# Bos taurus MYO1B (MYO1B protein) [A6QLD6]

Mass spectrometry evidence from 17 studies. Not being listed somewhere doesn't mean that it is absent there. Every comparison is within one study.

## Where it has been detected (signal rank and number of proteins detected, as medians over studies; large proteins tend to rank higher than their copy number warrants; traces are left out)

blastocyst	rank 110 of 2200 (2 studies, 100 to 130)
4-6 cell embryo	rank 140 of 1600 (1 study)
8-12 cell embryo	rank 170 of 1600 (1 study)
embryo	rank 190 of 1700 (1 study)
MDBK cells (Bos taurus with Caprine alphaherpesvirus 1)	rank 290 of 3100 (1 study)
MDBK cells	rank 300 of 3100 (1 study)
granulosa cells	rank 440 of 4100 (1 study)
myoblasts	rank 580 of 4800 (1 study)
rumen epithelium	rank 540 of 3000 (1 study)
endometrial epithelial cells	rank 500 of 1700 (1 study)
oocytes	rank 420 of 840 (1 study)
anterior pituitary	rank 990 of 3800 (1 study)
cumulus cells	rank 750 of 2100 (1 study)
arcuate nucleus	rank 1300 of 4300 (1 study)
kidney	rank 2000 of 5200 (1 study)

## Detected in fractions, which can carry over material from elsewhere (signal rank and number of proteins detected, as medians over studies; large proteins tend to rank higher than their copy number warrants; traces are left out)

lens cortex, insoluble fraction	rank 110 of 1200 (1 study)
uterine fluid, extracellular vesicles	rank 140 of 1600 (2 studies, 74 to 200)
seminal plasma, extracellular vesicles	rank 380 of 1800 (1 study)

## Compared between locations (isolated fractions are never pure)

outer cortex region 1 vs outer cortex region 2, in soluble fraction of lens cortex fiber cells from bovine lenses: 3.9-fold higher (n=4)
outer cortex region 2 vs inner cortex, in insoluble fraction of lens cortex fiber cells from bovine lenses: 73-fold higher (n=4)